**Compatible solutes and free amino acids in the temperate diatom Navicula pelliculosa**

Navicula pelliculosa is a temperate diatom. Here it was grown axenically at 13 °C in artificial seawater of salinity about 35 on a 12:12 light:dark cycle. Intracellular betaines, DMSP and free amino acids were quantified with a targeted HILIC LC-MS panel in positive ion mode.

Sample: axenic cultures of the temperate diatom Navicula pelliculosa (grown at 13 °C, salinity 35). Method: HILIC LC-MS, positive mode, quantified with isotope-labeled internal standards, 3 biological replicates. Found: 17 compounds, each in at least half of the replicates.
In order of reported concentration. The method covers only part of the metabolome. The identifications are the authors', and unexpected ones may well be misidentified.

Proline; Arginine; Glutamic acid; Alanine; Glutamine; Aspartic acid; Leucine or Isoleucine: found in 2 of 3; Asparagine; Glucosylglycerol; Serine; Glycine; Histidine: found in 2 of 3; trans-4-Hydroxyproline; S-Adenosylhomocysteine; N6-Acetyllysine; Ectoine; Hydroxyectoine.

Proline and arginine top the list, and no betaines appear in it. DMSP and homarine are not among the listed molecules. This species was grown at a different temperature, light level and medium from the polar diatoms, so differences between them are not due to latitude alone.